Homo sapiens CD276 (CD276 antigen) (entries 1 to 223 of 670)

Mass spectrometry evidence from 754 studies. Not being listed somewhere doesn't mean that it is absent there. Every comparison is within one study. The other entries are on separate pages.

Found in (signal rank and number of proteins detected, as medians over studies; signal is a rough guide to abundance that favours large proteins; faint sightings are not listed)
  urine | rank 420 of 1500 (9 studies, middle half 320 to 670)
  cultured adipocytes | rank 1000 of 6000 (1 study)
  temporal artery | rank 900 of 4200 (1 study)
  BeWo b30 cells | rank 900 of 4000 (1 study)
  mature monocyte-derived dendritic cells | rank 880 of 3800 (1 study)
  iPSC-derived endothelial cells | rank 1200 of 6700 (1 study)
  cardiac endothelial cells | rank 1300 of 8400 (1 study)
  kidney endothelial cells | rank 1300 of 8500 (1 study)
  Huh-7 Lunet cells | rank 750 of 2700 (1 study)
  monocyte-derived mature dendritic cells | rank 900 of 3900 (1 study)
  3D bone model | rank 860 of 3300 (1 study)
  microglia | rank 1300 of 7200 (1 study)
  lung endothelial cells | rank 1400 of 8500 (1 study)
  iPSC-derived skeletal muscle cells | rank 510 of 1200 (1 study)
  BE(2)-C cells | rank 1300 of 7400 (1 study)
  iPSC-derived cardiomyocyte differentiation culture | rank 1100 of 4400 (1 study)
  hepatic stellate cells | rank 1300 of 6400 (1 study)
  valve interstitial cells | rank 1400 of 7600 (1 study)
  Tig120 fibroblasts | rank 970 of 3500 (1 study)
  SCC-25 cells | rank 940 of 3300 (1 study)
  NBL-S cells | rank 1000 of 3900 (1 study)
  mature monocyte-derived dendritic cells (Homo sapiens with human herpesvirus 1) | rank 1000 of 3800 (1 study)
  monocyte-derived mature dendritic cells (Homo sapiens with Human alphaherpesvirus 2) | rank 1000 of 3900 (1 study)
  lentoid bodies | rank 1600 of 8700 (1 study)
  adipose-derived stem cells | rank 950 of 3100 (1 study)
  MO3.13 cells | rank 850 of 2400 (2 studies, 440 to 1300)
  hTERT-BJ-5ta fibroblasts | rank 850 of 2300 (1 study)
  dermis | rank 900 of 2500 (2 studies, 99 to 1700)
  mature monocyte-derived dendritic cells (Homo sapiens with human herpesvirus 2) | rank 1100 of 3800 (1 study)
  bone marrow stromal stem cells | rank 1100 of 3700 (1 study)
  hESC-derived organoids | rank 1600 of 7200 (1 study)
  patient-derived glioblastoma cells | rank 1200 of 4100 (1 study)
  LS1034 cells | rank 1700 of 7900 (1 study)
  iPSC-derived midbrain dopaminergic neurons | rank 1500 of 6800 (2 studies, 1300 to 1800)
  SK-MEL-28 cells | rank 2000 of 11000 (1 study)
  OV231 cells | rank 1600 of 7200 (1 study)
  monocyte-derived mature dendritic cells (Homo sapiens with Human alphaherpesvirus 1) | rank 1200 of 3900 (1 study)
  iPSC-derived dopaminergic neurons | rank 1800 of 8800 (1 study)
  dermal fibroblasts | rank 1400 of 5000 (9 studies, middle half 1100 to 1800)
  Huh7 cells (Homo sapiens with Dengue virus) | rank 820 of 1800 (1 study)
  endothelial colony forming cells | rank 1800 of 8300 (1 study)
  monocyte-derived macrophages | rank 1500 of 5700 (6 studies, 900 to 2000)
  MCF7-TR cells | rank 1100 of 3100 (1 study)
  brain endothelial cells | rank 1800 of 8500 (1 study)
  IMR-90 cells | rank 1700 of 7500 (1 study)
  neural stem cells | rank 1800 of 8400 (2 studies, 1100 to 2600)
  aortic valve | rank 1200 of 3800 (1 study)
  stem cell-derived islets | rank 1400 of 4700 (1 study)
  jejunal enteroids | rank 1700 of 6700 (1 study)
  THP-1 cells (Homo sapiens with Mycobacterium marinum) | rank 1100 of 3100 (1 study)
  DKFZ-BT40 cells | rank 1500 of 5600 (1 study)
  stem cell-derived cardiomyocyte aggregates | rank 1300 of 4000 (1 study)
  liver endothelial cells | rank 1900 of 8400 (1 study)
  EGI-1 cells | rank 1600 of 5800 (1 study)
  granulosa cells | rank 1300 of 4000 (4 studies, 1100 to 1700)
  synovial fibroblasts | rank 1400 of 4100 (2 studies, 1000 to 1700)
  iPSC-derived cortical neurons | rank 1600 of 5500 (2 studies, 1500 to 1700)
  tumor-associated macrophages | rank 1500 of 4700 (2 studies, 1100 to 1800)
  blood outgrowth endothelial cells | rank 2000 of 8300 (1 study)
  iPSC-derived podocytes | rank 1300 of 3400 (1 study)
  SK-MEL-147 cells | rank 2000 of 8000 (1 study)
  Hs 578T cells | rank 1700 of 5800 (1 study)
  HSC-6 cells | rank 1300 of 3200 (1 study)
  epithelial cells | rank 1200 of 2900 (1 study)
  iPSC-derived neurons | rank 1800 of 6900 (5 studies, 880 to 4000)
  HAP1 cells | rank 1900 of 7100 (11 studies, middle half 1300 to 3100)
  HEK293A cells | rank 1500 of 4400 (1 study)
  iPSC-derived cardioids | rank 1500 of 4600 (1 study)
  U251 cells | rank 1500 of 4500 (2 studies, 1000 to 2000)
  THP-1 macrophages | rank 1600 of 4900 (7 studies, 920 to 3400)
  differentiated neural progenitor cells | rank 1700 of 5900 (1 study)
  U-87 MG cells | rank 1900 of 7400 (3 studies, 1500 to 3500)
  pluripotent stem cell-derived neurons | rank 1400 of 4100 (1 study)
  bone marrow mesenchymal progenitor cells | rank 1300 of 3500 (1 study)
  glioblastoma cells | rank 1900 of 6800 (4 studies, 1800 to 3400)
  induced neurons | rank 1700 of 5900 (5 studies, 950 to 2400)
  KGN cells | rank 1500 of 4600 (2 studies, 1300 to 1800)
  astrocytes | rank 1600 of 4800 (2 studies, 1300 to 1900)
  bone marrow mesenchymal stromal cells | rank 1600 of 4800 (2 studies, 1500 to 1700)
  osteoblasts | rank 2000 of 7100 (1 study)
  gingival epithelial cells | rank 790 of 1100 (1 study)
  foreskin fibroblasts | rank 1700 of 5100 (2 studies, 1400 to 2000)
  H1975 cells | rank 1300 of 3000 (1 study)
  astrocytes (Homo sapiens with Human immunodeficiency virus 1 with Severe acute respiratory syndrome coronavirus 2) | rank 1800 of 5600 (1 study)
  Huh7 cells (Homo sapiens with Poliovirus) | rank 1000 of 1800 (1 study)
  SK-MEL-239 cells | rank 1600 of 4700 (1 study)
  HUVEC | rank 1900 of 6500 (5 studies, 1600 to 3200)
  myospheres | rank 1200 of 2500 (1 study)
  N/TERT-1 keratinocytes | rank 2000 of 6900 (1 study)
  cardiac microtissue | rank 1400 of 3300 (1 study)
  neural progenitor cells | rank 2100 of 7500 (2 studies, 1400 to 2800)
  Huh7 xenograft tumor (Homo sapiens with Mus musculus) | rank 1600 of 4400 (1 study)
  glioblastoma stem cells | rank 1200 of 2500 (1 study)
  bile duct | rank 1700 of 4600 (1 study)
  SU.86.86 cells | rank 2200 of 7900 (1 study)
  occipital artery | rank 1600 of 4200 (1 study)
  placenta barrier model | rank 2100 of 7000 (1 study)
  keratinocytes | rank 1700 of 4300 (3 studies, 730 to 2500)
  retinal pigment epithelium | rank 2100 of 7100 (1 study)
  H460 cells | rank 1400 of 3000 (1 study)
  SaOS-2 cells | rank 1900 of 5400 (2 studies, 1300 to 2500)
  internal thoracic artery endothelial cells | rank 1400 of 3000 (1 study)
  decidua | rank 1100 of 1900 (1 study)
  ARPE-19 cells | rank 2100 of 6600 (2 studies)
  gingival fibroblasts (Homo sapiens with Human alphaherpesvirus 1) | rank 1900 of 5200 (1 study)
  astrocytes (Homo sapiens with Severe acute respiratory syndrome coronavirus 2) | rank 1900 of 5600 (1 study)
  Huh7 cells (Homo sapiens with Zika virus) | rank 1100 of 1800 (1 study)
  prostate tumor orthograft (Homo sapiens with Mus musculus) | rank 1400 of 3000 (1 study)
  DKFZ-BT66 cells | rank 2000 of 5700 (1 study)
  BT-549 cells | rank 2200 of 7000 (1 study)
  induced pluripotent stem cells | rank 2300 of 7700 (15 studies, middle half 1900 to 2800)
  iPSC-derived retinal pigment epithelium | rank 2300 of 7600 (1 study)
  UPMD2 cells | rank 1500 of 3200 (1 study)
  BT12 cells | rank 1300 of 2400 (1 study)
  fibroblasts | rank 2200 of 6800 (5 studies, 1500 to 3500)
  bone marrow stromal cells | rank 1400 of 2800 (2 studies, 840 to 2000)
  22Rv1 cells | rank 1900 of 5000 (2 studies, 1400 to 2400)
  stem cell-derived cerebral organoids | rank 2000 of 5600 (1 study)
  iPSC-derived macrophages | rank 1800 of 4500 (4 studies, 1200 to 2400)
  UPMM2 cells | rank 1500 of 3000 (1 study)
  head and neck squamous cell carcinoma tumor | rank 2600 of 9200 (1 study)
  kidney organoids | rank 1700 of 3800 (2 studies, 840 to 2500)
  iPSC-derived myoblasts | rank 2100 of 5700 (1 study)
  induced hepatocytes | rank 2100 of 5900 (1 study)
  NT2-D1 cells | rank 1900 of 4800 (1 study)
  SK-N-BE(2) cells | rank 2200 of 6600 (2 studies, 1800 to 2700)
  teratoma | rank 1600 of 3400 (1 study)
  cholangiocytes | rank 2400 of 7500 (1 study)
  NCI-H1568 cells | rank 2400 of 7200 (1 study)
  HaCaT cells | rank 2600 of 8400 (3 studies, 1700 to 4000)
  circulating osteoprogenitor cells | rank 1500 of 2900 (1 study)
  U2OS cells | rank 2300 of 6600 (11 studies, middle half 1700 to 3700)
  WI-38 cells | rank 1400 of 2500 (1 study)
  BEAS-2B cells | rank 2000 of 5200 (2 studies, 1800 to 2300)
  prostate cancer organoids | rank 2400 of 7100 (1 study)
  dental pulp stem cells | rank 1900 of 4400 (1 study)
  neural stem cell spheroids | rank 1500 of 2600 (1 study)
  HEK293 cells | rank 2300 of 6800 (37 studies, middle half 1800 to 3100)
  pancreatic stellate cells | rank 1900 of 4200 (1 study)
  ERα-CALUX cells | rank 2000 of 4700 (1 study)
  sonicate fluid | rank 1500 of 2700 (1 study)
  A-498 cells | rank 2100 of 5300 (2 studies, 1400 to 2800)
  aortic endothelial cells | rank 2300 of 6100 (2 studies, 2100 to 2400)
  PEO1 cells | rank 2300 of 6300 (1 study)
  A375R cells | rank 2200 of 5600 (1 study)
  LGG275 astrocytoma cells | rank 2100 of 5300 (1 study)
  liver sinusoidal endothelial cells | rank 2400 of 6800 (1 study)
  hepatocyte-like cells | rank 1700 of 3300 (1 study)
  HEK293T cells (Homo sapiens with Severe acute respiratory syndrome coronavirus 2) | rank 2100 of 5200 (1 study)
  NCI-H1975 cells | rank 2600 of 7900 (1 study)
  Caco-2 cells | rank 2100 of 5200 (3 studies, 1600 to 2700)
  H4 cells | rank 2100 of 5100 (1 study)
  MCF-7 cells | rank 2000 of 4600 (26 studies, middle half 1600 to 2800)
  LPS141 cells | rank 2400 of 6600 (1 study)
  amnion | rank 1400 of 2100 (1 study)
  Huh7 cells | rank 2500 of 7300 (10 studies, middle half 2000 to 3200)
  1321N1 cells | rank 3100 of 11000 (1 study)
  EBC-1 cells | rank 2100 of 5000 (2 studies, 1300 to 2900)
  lung microvascular endothelial cells | rank 2000 of 4600 (1 study)
  HFF-1 cells (Homo sapiens with Monkeypox virus) | rank 1600 of 3000 (1 study)
  HEK293T cells | rank 2300 of 5700 (32 studies, middle half 1900 to 3100)
  coronary artery smooth muscle cells | rank 1800 of 3600 (2 studies, 1700 to 1900)
  KYSE-270 cells | rank 2700 of 8300 (1 study)
  medulloblastoma | rank 2700 of 7700 (2 studies, 1500 to 3800)
  olfactory neuroepithelial cells | rank 1600 of 2900 (1 study)
  amniotic fluid cells | rank 1600 of 2700 (1 study)
  HFF-1 cells | rank 2100 of 4700 (4 studies, 1400 to 2800)
  cardiac organoids | rank 2200 of 5200 (2 studies)
  cytotrophoblast progenitor cells | rank 1600 of 2900 (1 study)
  brain organoids (Homo sapiens with Oropouche virus) | rank 2200 of 5200 (1 study)
  MCF10A cells | rank 2500 of 6800 (4 studies, 1800 to 4000)
  skin fibroblasts | rank 1900 of 4100 (7 studies, 910 to 2200)
  SKOV3-IP1 cells | rank 2400 of 6300 (1 study)
  glioma stem cells | rank 2600 of 7000 (3 studies, 2300 to 3700)
  MFM223 and MDA-MB-231 cells | rank 2600 of 6900 (1 study)
  proximal tubular epithelial cells | rank 2500 of 6400 (1 study)
  iris | rank 1600 of 2800 (1 study)
  Calu-3 cells | rank 2700 of 7400 (2 studies, 2200 to 3100)
  293T cells (Homo sapiens with Severe acute respiratory syndrome coronavirus 2) | rank 2700 of 7600 (1 study)
  BT40 cells | rank 2100 of 4600 (1 study)
  endothelial cells | rank 2000 of 4300 (1 study)
  trophoblast stem cells | rank 2300 of 5200 (2 studies, 1500 to 3100)
  myotubes | rank 1900 of 3700 (2 studies, 1300 to 2500)
  Calu-3 cells (Homo sapiens with Severe acute respiratory syndrome coronavirus 2) | rank 2700 of 7400 (3 studies, 2500 to 3200)
  HaCaT cells (Homo sapiens with Human alphaherpesvirus 1) | rank 2400 of 5800 (1 study)
  DLD-1 cells | rank 2800 of 7800 (4 studies, 1600 to 4000)
  Huh7 cells (Homo sapiens with Severe acute respiratory syndrome coronavirus 2) | rank 2400 of 5900 (2 studies, 2400 to 2500)
  telencephalic organoids | rank 2400 of 5900 (1 study)
  skeletal muscle myotubes | rank 1900 of 3600 (1 study)
  PC-3 cells | rank 2800 of 7600 (3 studies, 2300 to 3800)
  OVCAR-3 cells | rank 3000 of 8700 (2 studies, 2300 to 3600)
  C-28/I2 cells | rank 2000 of 3800 (1 study)
  SUM159PT cells | rank 2300 of 5400 (4 studies, 850 to 3300)
  VCaP cells | rank 2500 of 6300 (2 studies, 1600 to 3500)
  293T cells | rank 2400 of 5400 (2 studies, 2000 to 2700)
  cortical organoids | rank 2300 of 4900 (3 studies, 1900 to 3100)
  SF188 cells | rank 1700 of 2800 (1 study)
  hTERT RPE-1 cells | rank 2700 of 7100 (3 studies, 1400 to 4700)
  skin | rank 2000 of 3600 (4 studies, 1300 to 3400)
  cultured breast cell line | rank 2700 of 6900 (1 study)
  CuFi-5 cells | rank 2000 of 3700 (1 study)
  brown adipocytes | rank 1800 of 3100 (1 study)
  iPSC-derived cardiac cells | rank 2700 of 6800 (1 study)
  breast tumor | rank 1900 of 3200 (5 studies, 1400 to 4500)
  92-1 cells | rank 1800 of 2900 (1 study)
  iPSC-derived midbrain progenitor cells | rank 2700 of 6700 (1 study)
  SK-MEL-2 cells | rank 3000 of 8000 (1 study)
  coronary artery endothelial cells | rank 2100 of 3900 (2 studies, 1200 to 3000)
  iPSC-derived astrocytes | rank 2800 of 6800 (4 studies, 2300 to 3400)
  enteroids | rank 2700 of 6300 (1 study)
  TT cells | rank 3000 of 8100 (1 study)
  LNCaP cells | rank 2700 of 6300 (5 studies, 1100 to 3700)
  A431 cells | rank 3000 of 8000 (2 studies, 2300 to 3800)
  hepatic progenitor cells | rank 2000 of 3400 (1 study)
  MRC-5 cells (Homo sapiens with Simian adenovirus Y25 with Severe acute respiratory syndrome coronavirus 2) | rank 2600 of 5900 (1 study)
  OMM2.3 cells | rank 2000 of 3300 (1 study)
  iPS cells | rank 2100 of 3800 (4 studies, 2000 to 3800)
  breast | rank 2800 of 6600 (2 studies, 2500 to 3100)
  HT-1080 cells | rank 2800 of 6600 (4 studies, 1800 to 4000)
  Expi293F cells | rank 2000 of 3400 (1 study)
  UPMM3 cells | rank 2000 of 3200 (1 study)
  NB1 cells | rank 3200 of 8300 (2 studies, 3000 to 3400)
  THP-1 cells | rank 2200 of 3900 (7 studies, 730 to 3800)